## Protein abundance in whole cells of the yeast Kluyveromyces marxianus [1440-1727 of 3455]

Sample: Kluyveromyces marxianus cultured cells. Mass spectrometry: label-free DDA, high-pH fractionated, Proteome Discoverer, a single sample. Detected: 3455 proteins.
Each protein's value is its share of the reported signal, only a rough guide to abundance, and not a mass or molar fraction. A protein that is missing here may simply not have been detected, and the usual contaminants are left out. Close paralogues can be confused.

| rank | symbol | name | amount (ppm) |
| --- | --- | --- | --- |
| 1440 | PEX19 | Peroxisomal membrane protein import receptor PEX19 | 27 |
| 1441 | TDA3 | UPF0673 membrane protein YHR009C | 27 |
| 1442 | OMS1 | Methyltransferase OMS1 | 27 |
| 1443 | PUB1 | Nuclear and cytoplasmic polyadenylated RNA-binding protein PUB1 | 27 |
| 1444 | MCM7 | DNA replication licensing factor MCM7 | 27 |
| 1445 | ECM29 | Proteasome component ECM29 | 27 |
| 1446 | DOS2 | Protein DOS2 | 27 |
| 1447 | CDC55 | Protein phosphatase PP2A regulatory subunit B | 27 |
| 1448 | RPB3 | DNA-directed RNA polymerase II subunit RPB3 | 27 |
| 1449 | NAT5 | N-terminal acetyltransferase A complex subunit NAT5 | 27 |
| 1450 | MCM1 | Pheromone receptor transcription factor | 27 |
| 1451 | DBF2 | Cell cycle protein kinase DBF2 | 27 |
| 1452 | KLMA_30272 | DUF676 super family[cl10636] | 27 |
| 1453 | APS1 | AP complex subunit sigma | 27 |
| 1454 | NSP1 | Nucleoporin NSP1 | 27 |
| 1455 | KLMA_20615 | YCII super family | 27 |
| 1456 | NOT5 | General negative regulator of transcription subunit 5 | 27 |
| 1457 | MOT1 | TATA-binding protein-associated factor mot1 | 27 |
| 1458 | GPI17 | GPI transamidase component GPI17 | 27 |
| 1459 | BET3 | Trafficking protein particle complex subunit BET3 | 27 |
| 1460 | SDA1 | Protein SDA1 | 27 |
| 1461 | MSW1 | Tryptophanyl-tRNA synthetase | 27 |
| 1462 | UBC13 | Ubiquitin-conjugating enzyme E2 13 | 27 |
| 1463 | EAF7 | Chromatin modification-related protein EAF7 | 27 |
| 1464 | PAP1 | Poly(A) polymerase | 27 |
| 1465 | NRD1 | Protein NRD1 | 27 |
| 1466 | RSA4 | WD repeat-containing protein YCR072C | 27 |
| 1467 | SEC17 | Vesicular-fusion protein SEC17 | 27 |
| 1468 | FAU1 | 5-formyltetrahydrofolate cyclo-ligase | 26 |
| 1469 | HEM1 | 5-aminolevulinate synthase | 26 |
| 1470 | BOS1 | Protein transport protein BOS1 | 26 |
| 1471 | PAF1 | RNA polymerase II-associated protein 1 | 26 |
| 1472 | KLMA_80184 | Uncharacterized protein YMR310C | 26 |
| 1473 | MPM1 | Mitochondrial peculiar membrane protein 1 | 26 |
| 1474 | CDC45 | Cell division control protein 45 | 26 |
| 1475 | MRN1 | Uncharacterized RNA-binding protein YPL184C | 26 |
| 1476 | PKH1 | Probable serine/threonine-protein kinase YOL100W | 26 |
| 1477 | KLMA_20251 | UPF0587 protein YCR090C | 26 |
| 1478 | RNA14 | mRNA 3'-end-processing protein RNA14 | 26 |
| 1479 | APD1 | Actin patches distal protein 1 | 26 |
| 1480 | KLMA_10305 | Probable phosphoglycerate mutase YOR283W | 26 |
| 1481 | SEC28 | Coatomer subunit epsilon | 26 |
| 1482 | SDS22 | Protein phosphatase 1 regulatory subunit SDS22 | 26 |
| 1483 | BUR6 | H2A super family protein | 26 |
| 1484 | SOL1 | 6-phosphogluconolactonase-like protein | 26 |
| 1485 | ARP7 | Actin-related protein 7 | 26 |
| 1486 | VCX1 | Vacuolar calcium ion transporter | 26 |
| 1487 | HAM1 | Inosine triphosphate pyrophosphatase | 26 |
| 1488 | MRPL31 | 54S ribosomal protein L31, mitochondrial | 26 |
| 1489 | PDX3 | Pyridoxamine 5'-phosphate oxidase | 26 |
| 1490 | YPT7 | GTP-binding protein YPT7 | 26 |
| 1491 | YTA7 | TAT-binding homolog 7 | 26 |
| 1492 | RIA1 | Ribosome assembly protein 1 | 26 |
| 1493 | AIM29 | Altered inheritance rate of mitochondria protein 29 | 26 |
| 1494 | TFS1 | Carboxypeptidase Y inhibitor | 26 |
| 1495 | KLMA_30609 | Cell wall integrity sensor MID2 | 26 |
| 1496 | TPO3 | Polyamine transporter 3 | 25 |
| 1497 | KLMA_20182 | Peptide hydrolase | 25 |
| 1498 | DIP2 | U3 small nucleolar RNA-associated protein 12 | 25 |
| 1499 | DBP10 | ATP-dependent RNA helicase DBP10 | 25 |
| 1500 | KLMA_30124 | Succinate dehydrogenase [ubiquinone] cytochrome b subunit | 25 |
| 1501 | KLMA_60264 | Mitochondrial import receptor subunit TOM22 | 25 |
| 1502 | KLMA_60268 | Uncharacterized protein YNL134C | 25 |
| 1503 | ERJ5 | ER-localized J domain-containing protein 5 | 25 |
| 1504 | GPI12 | N-acetylglucosaminyl-phosphatidylinositol de-N-acetylase | 25 |
| 1505 | UBP14 | Ubiquitin carboxyl-terminal hydrolase | 25 |
| 1506 | LEU3 | Regulatory protein LEU3 | 25 |
| 1507 | ATF1 | Alcohol O-acetyltransferase 1 | 25 |
| 1508 | fmo1 | Thiol-specific monooxygenase | 25 |
| 1509 | BUD6 | Bud site selection protein 6 | 25 |
| 1510 | KLMA_60034 | PNGaseA super family | 25 |
| 1511 | RET3 | Coatomer subunit zeta | 25 |
| 1512 | MET12 | Methylenetetrahydrofolate reductase | 25 |
| 1513 | CNS1 | Hsp70/Hsp90 co-chaperone CNS1 | 25 |
| 1514 | PKC1 | Protein kinase C | 25 |
| 1515 | AGE2 | ADP-ribosylation factor GTPase-activating protein effector protein 2 | 25 |
| 1516 | MCM2 | DNA helicase | 25 |
| 1517 | SEC2 | Rab guanine nucleotide exchange factor SEC2 | 25 |
| 1518 | GDT1 | GDT1 family protein | 25 |
| 1519 | RFC5 | Replication factor C subunit 5 | 25 |
| 1520 | MRPL25 | 54S ribosomal protein L25 | 24 |
| 1521 | EFM4 | Protein-lysine N-methyltransferase EFM4 | 24 |
| 1522 | ERG12 | Mevalonate kinase | 24 |
| 1523 | COX20 | Cytochrome c oxidase assembly protein COX20, mitochondrial | 24 |
| 1524 | RPN10 | 26S proteasome regulatory subunit RPN10 | 24 |
| 1525 | TOR2 | Serine/threonine-protein kinase TOR | 24 |
| 1526 | DAP1 | Damage response protein 1 | 24 |
| 1527 | FLC2 | Flavin carrier protein 2 | 24 |
| 1528 | BEM1 | Bud emergence protein 1 | 24 |
| 1529 | PRS4 | Ribose-phosphate pyrophosphokinase 2 | 24 |
| 1530 | KLMA_30487 | Ankyrin repeat-containing protein YCR051W | 24 |
| 1531 | HPR1 | THO complex subunit HPR1 | 24 |
| 1532 | SKI8 | Antiviral protein SKI8 | 24 |
| 1533 | TUM1 | Sulfurtransferase | 24 |
| 1534 | REI1 | Pre-60S factor REI1 | 24 |
| 1535 | RPE1 | Ribulose-phosphate 3-epimerase | 24 |
| 1536 | UTP9 | U3 small nucleolar RNA-associated protein 9 | 24 |
| 1537 | ERV25 | Endoplasmic reticulum vesicle protein 25 | 24 |
| 1538 | DUS3 | tRNA-dihydrouridine(47) synthase | 24 |
| 1539 | KLMA_10246 | Genetic interactor of prohibitin 7, mitochondrial | 24 |
| 1540 | PRO1 | Glutamate 5-kinase | 24 |
| 1541 | KLMA_20536 | YjgF_YER057c_UK114_family | 24 |
| 1542 | EBS1 | Protein EBS1 | 23 |
| 1543 | YET3 | Endoplasmic reticulum transmembrane protein 3 | 23 |
| 1544 | TFG1 | Transcription initiation factor IIF subunit alpha | 23 |
| 1545 | NRK1 | Nicotinamide riboside kinase | 23 |
| 1546 | KLMA_40296 | Uncharacterized protein YGL159W | 23 |
| 1547 | RTT106 | Histone chaperone RTT106 | 23 |
| 1548 | KLMA_50193 | Putative 6-phosphofructo-2-kinase/fructose-2 | 23 |
| 1549 | CAP2 | F-actin-capping protein subunit beta | 23 |
| 1550 | Pir | Pirin-like protein | 23 |
| 1551 | SRP40 | Suppressor protein SRP40 | 23 |
| 1552 | KLMA_20505 | Uncharacterized vacuolar membrane protein YGR125W | 23 |
| 1553 | BLM10 | Proteasome activator BLM10 | 23 |
| 1554 | SWA2 | Auxilin-like clathrin uncoating factor SWA2 | 23 |
| 1555 | PEX10 | Peroxisome biogenesis factor 10 | 23 |
| 1556 | NUP192 | Nucleoporin NUP192 | 23 |
| 1557 | EMC2 | ER membrane protein complex subunit 2 | 23 |
| 1558 | RSC58 | Chromatin structure-remodeling complex protein RSC58 | 23 |
| 1559 | FMP40 | UPF0061 protein FMP40 | 23 |
| 1560 | SPC2 | Signal peptidase complex subunit SPC2 | 23 |
| 1561 | NPA3 | GPN-loop GTPase | 23 |
| 1562 | EMG1 | Uncharacterized protein | 23 |
| 1563 | ECM1 | Protein ECM1 | 23 |
| 1564 | DSL1 | Protein transport protein DSL1 | 23 |
| 1565 | Nqo2 | Ribosyldihydronicotinamide dehydrogenase [quinone] | 23 |
| 1566 | MSH6 | DNA mismatch repair protein | 23 |
| 1567 | GIR2 | Protein GIR2 | 23 |
| 1568 | SER2 | Phosphoserine phosphatase | 23 |
| 1569 | BRO1 | Vacuolar protein-sorting protein BRO1 | 23 |
| 1570 | GLO4 | Hydroxyacylglutathione hydrolase | 23 |
| 1571 | GCN3 | Translation initiation factor eIF-2B subunit alpha | 23 |
| 1572 | BEM3 | GTPase-activating protein BEM3 | 23 |
| 1573 | KLMA_40199 | Putative magnesium-dependent phosphatase YER134C | 23 |
| 1574 | NPL4 | Nuclear protein localization protein 4 | 23 |
| 1575 | SPT15 | TATA-box-binding protein | 23 |
| 1576 | KLMA_60241 | Uncharacterized vacuolar membrane protein SCY_4679 | 23 |
| 1577 | MRP8 | Uncharacterized protein MRP8 | 22 |
| 1578 | YSA1 | ADP-ribose pyrophosphatase | 22 |
| 1579 | SAL1 | Calcium-binding mitochondrial carrier SAL1 | 22 |
| 1580 | MBA1 | Protein MBA1 | 22 |
| 1581 | EMW1 | Uncharacterized protein YNL313C | 22 |
| 1582 | RPN13 | 26S proteasome regulatory subunit RPN13 | 22 |
| 1583 | AST1 | Protein AST1 | 22 |
| 1584 | KLMA_60521 | Uncharacterized protein YDL144C | 22 |
| 1585 | ACN9 | Acetate non-utilizing protein 9 | 22 |
| 1586 | RIM11 | Serine/threonine-protein kinase MDS1/RIM11 | 22 |
| 1587 | RRP3 | ATP-dependent rRNA helicase RRP3 | 22 |
| 1588 | AIM24 | Altered inheritance of mitochondria protein 24, mitochondrial | 22 |
| 1589 | PTC1 | Protein phosphatase 2C homolog 1 | 22 |
| 1590 | RSM22 | 37S ribosomal protein S22 | 22 |
| 1591 | SNF2 | Transcription regulatory protein SNF2 | 22 |
| 1592 | CSL4 | Exosome complex component CSL4 | 22 |
| 1593 | SNC2 | Synaptobrevin homolog 2 | 22 |
| 1594 | RMT2 | Arginine N-methyltransferase 2 | 22 |
| 1595 | NOC3 | Nucleolar complex-associated protein 3 | 22 |
| 1596 | KLMA_40090 | Acyl-protein thioesterase 1 | 22 |
| 1597 | FMP10 | Uncharacterized mitochondrial membrane protein FMP10 | 22 |
| 1598 | AIM36 | Uncharacterized protein YMR157C | 22 |
| 1599 | NUP82 | Nucleoporin NUP82 | 22 |
| 1600 | CHS3 | Chitin synthase 3 | 22 |
| 1601 | UBA2 | Ubiquitin-activating enzyme E1-like | 22 |
| 1602 | DCP2 | mRNA-decapping enzyme subunit 2 | 22 |
| 1603 | VAC14 | Vacuole morphology and inheritance protein 14 | 22 |
| 1604 | GAR1 | H/ACA ribonucleoprotein complex subunit | 21 |
| 1605 | PRP19 | Pre-mRNA-splicing factor 19 | 21 |
| 1606 | CHS5 | Chitin biosynthesis protein CHS5 | 21 |
| 1607 | TSR2 | Pre-rRNA-processing protein TSR2 | 21 |
| 1608 | MSB3 | GTPase-activating protein GYP3 | 21 |
| 1609 | FET5 | Iron transport multicopper oxidase FET5 | 21 |
| 1610 | DAP2 | Dipeptidyl aminopeptidase B | 21 |
| 1611 | KLMA_80108 | Protease B inhibitors 2 and 1 | 21 |
| 1612 | mug70 | Meiotically up-regulated gene 70 protein | 21 |
| 1613 | NUP159 | Nucleoporin NUP159 | 21 |
| 1614 | COA1 | Cytochrome oxidase assembly protein 1 | 21 |
| 1615 | RKM2 | Ribosomal N-lysine methyltransferase 2 | 21 |
| 1616 | SKI2 | Antiviral helicase SKI2 | 21 |
| 1617 | NHP10 | HMG-box containing protein | 21 |
| 1618 | TCM62 | Mitochondrial chaperone TCM62 | 21 |
| 1619 | MAK5 | ATP-dependent RNA helicase MAK5 | 21 |
| 1620 | RPC53 | DNA-directed RNA polymerase III subunit RPC4 | 21 |
| 1621 | PAN3 | PAN2-PAN3 deadenylation complex subunit PAN3 | 21 |
| 1622 | ALG5 | Dolichyl-phosphate beta-glucosyltransferase | 21 |
| 1623 | MDM20 | N-terminal acetyltransferase B complex subunit MDM20 | 21 |
| 1624 | NNT1 | Protein N-terminal and lysine N-methyltransferase EFM7 | 21 |
| 1625 | FUI1 | Uridine permease | 21 |
| 1626 | TIM23 | Mitochondrial import inner membrane translocase subunit TIM23 | 21 |
| 1627 | GUP1 | Glycerol uptake protein 1 | 21 |
| 1628 | SUA7 | Transcription initiation factor IIB | 21 |
| 1629 | RRP14 | Ribosomal RNA-processing protein 14 | 21 |
| 1630 | SMD3 | Small nuclear ribonucleoprotein Sm D3 | 21 |
| 1631 | RIO1 | Serine/threonine-protein kinase RIO1 | 21 |
| 1632 | MRPL32 | Ribosomal_L32p super family | 21 |
| 1633 | MGR1 | Mitochondrial inner membrane i-AAA protease complex subunit MGR1 | 21 |
| 1634 | RPB9 | DNA-directed RNA polymerase subunit | 21 |
| 1635 | PLM2 | Protein PLM2 | 21 |
| 1636 | GYP7 | GTPase-activating protein GYP7 | 21 |
| 1637 | CGI121 | Protein CGI121 | 21 |
| 1638 | PAM17 | Presequence translocated-associated motor subunit PAM17 | 21 |
| 1639 | VTI1 | t-SNARE VTI1 | 21 |
| 1640 | KLMA_80342 | Deoxyribonuclease Tat-D | 21 |
| 1641 | GPI13 | GPI ethanolamine phosphate transferase 3 | 21 |
| 1642 | LSM3 | U6 snRNA-associated Sm-like protein LSm3 | 21 |
| 1643 | GCV3 | Glycine cleavage system H protein | 21 |
| 1644 | KAP114 | Importin subunit beta-5 | 21 |
| 1645 | RRP8 | Ribosomal RNA-processing protein 8 | 21 |
| 1646 | KLMA_80282 | Uncharacterized membrane protein YOL107W | 21 |
| 1647 | IRR1 | Cohesin subunit SCC3 | 21 |
| 1648 | pheS | Phenylalanyl-tRNA synthetase | 20 |
| 1649 | RSM26 | 37S ribosomal protein S26 | 20 |
| 1650 | AEP2 | Uncharacterized protein | 20 |
| 1651 | KLMA_30274 | Fumarate reductase | 20 |
| 1652 | VPS5 | Vacuolar protein sorting-associated protein 5 | 20 |
| 1653 | LRO1 | Phospholipid:diacylglycerol acyltransferase | 20 |
| 1654 | YAP1 | AP-1-like transcription factor | 20 |
| 1655 | KLMA_60185 | Uncharacterized protein YKL077W | 20 |
| 1656 | SEN1 | Helicase SEN1 | 20 |
| 1657 | KAP104 | Importin subunit beta-2 | 20 |
| 1658 | VPS75 | Vacuolar protein sorting-associated protein 75 | 20 |
| 1659 | RRP17 | Ribosomal RNA-processing protein 17 | 20 |
| 1660 | SEC11 | Signal peptidase complex catalytic subunit SEC11 | 20 |
| 1661 | SKI3 | Superkiller protein 3 | 20 |
| 1662 | PAN5 | 2-dehydropantoate 2-reductase | 20 |
| 1663 | KLMA_30590 | Uncharacterized bolA-like protein YAL044W-A | 20 |
| 1664 | MAK16 | Protein MAK16 | 20 |
| 1665 | KLMA_30193 | Uncharacterized protein YGR169C-A | 20 |
| 1666 | KRR1 | KRR1 small subunit processome component | 20 |
| 1667 | CMP2 | Serine/threonine-protein phosphatase | 20 |
| 1668 | OAF1 | Oleate-activated transcription factor 1 | 20 |
| 1669 | RPO41 | DNA-directed RNA polymerase | 20 |
| 1670 | PEX14 | Peroxisomal membrane protein PEX14 | 20 |
| 1671 | INO80 | Putative DNA helicase INO80 | 20 |
| 1672 | PYD2 | Dihydropyrimidinase | 19 |
| 1673 | KLMA_10571 | Nucleotide-binding | 19 |
| 1674 | SRP102 | Signal recognition particle receptor subunit beta | 19 |
| 1675 | ICP55 | Uncharacterized peptidase YER078C | 19 |
| 1676 | PPZ1 | Serine/threonine-protein phosphatase | 19 |
| 1677 | DOA1 | Protein DOA1 | 19 |
| 1678 | DSK2 | Ubiquitin domain-containing protein DSK2 | 19 |
| 1679 | FSF1 | Sidoreflexin | 19 |
| 1680 | KLMA_50634 | Glutathione S-transferase 1 | 19 |
| 1681 | ERG26 | Sterol-4-alpha-carboxylate 3-dehydrogenase | 19 |
| 1682 | GYP5 | GTPase-activating protein GYP5 | 19 |
| 1683 | TRM112 | Multifunctional methyltransferase subunit TRM112 | 19 |
| 1684 | TIM54 | Mitochondrial import inner membrane translocase subunit TIM54 | 19 |
| 1685 | YMC1 | Carrier protein YMC1 | 19 |
| 1686 | SOR1 | Sorbitol dehydrogenase 1 | 19 |
| 1687 | NAB6 | RNA-binding protein NAB6 | 19 |
| 1688 | KEL1 | Kelch repeat-containing protein 1 | 19 |
| 1689 | ALE1 | Acyltransferase for lyso-phosphatidylethanolamine | 19 |
| 1690 | RCL1 | RNA 3'-terminal phosphate cyclase-like protein | 19 |
| 1691 | NSA2 | Ribosome biogenesis protein NSA2 | 19 |
| 1692 | LSM12 | Protein LSM12 | 19 |
| 1693 | PTK2 | Serine/threonine-protein kinase PTK2 | 19 |
| 1694 | OCT1 | Mitochondrial intermediate peptidase | 19 |
| 1695 | SPT7 | Transcriptional activator SPT7 | 19 |
| 1696 | MNN10 | Uncharacterized alpha-1 | 19 |
| 1697 | NIP7 | 60S ribosome subunit biogenesis protein NIP7 | 19 |
| 1698 | KLMA_80140 | ATP synthase assembly factor FMC1 | 19 |
| 1699 | KIN1 | Non-specific serine/threonine protein kinase | 19 |
| 1700 | RGR1 | Mediator of RNA polymerase II transcription subunit 14 | 19 |
| 1701 | KLMA_20382 | Dolichyl-diphosphooligosaccharide--protein glycosyltransferase subunit 2 | 19 |
| 1702 | TIM8 | Mitochondrial import inner membrane translocase subunit TIM8 | 19 |
| 1703 | KAP122 | Pleiotropic drug resistance regulatory protein 6 | 19 |
| 1704 | PHO81 | Phosphate system positive regulatory protein PHO81 | 19 |
| 1705 | ARL1 | ADP-ribosylation factor-like protein 1 | 19 |
| 1706 | HSP78 | Heat shock protein 78 | 19 |
| 1707 | PDS5 | Sister chromatid cohesion protein PDS5 | 19 |
| 1708 | TAF5 | Transcription initiation factor TFIID subunit 5 | 19 |
| 1709 | SRB4 | Mediator of RNA polymerase II transcription subunit 17 | 19 |
| 1710 | PUP1 | Proteasome component PUP1 | 18 |
| 1711 | ARO9 | Aromatic amino acid aminotransferase 2 | 18 |
| 1712 | MET18 | DNA repair/transcription protein MET18/MMS19 | 18 |
| 1713 | SEC15 | Exocyst complex component SEC15 | 18 |
| 1714 | CTF4 | DNA polymerase alpha-binding protein | 18 |
| 1715 | RRP43 | Exosome complex component RRP43 | 18 |
| 1716 | BUD23 | Putative methyltransferase BUD23 | 18 |
| 1717 | PIN4 | RNA-binding protein PIN4 | 18 |
| 1718 | DSE4 | Endo-1,3-beta-glucanase | 18 |
| 1719 | UBP16 | USP domain-containing protein | 18 |
| 1720 | ERV29 | ER-derived vesicles protein ERV29 | 18 |
| 1721 | BIM1 | Microtubule integrity protein mal3 | 18 |
| 1722 | SPC3 | Signal peptidase subunit 3 | 18 |
| 1723 | CPR4 | Peptidyl-prolyl cis-trans isomerase CPR4 | 18 |
| 1724 | MGA1 | HSF_DNA-bind super family | 18 |
| 1725 | PHO91 | Uncharacterized transporter YNR013C | 18 |
| 1726 | UFD4 | Ubiquitin fusion degradation protein 4 | 18 |
| 1727 | UBC4 | Ubiquitin-conjugating enzyme E2 4 | 18 |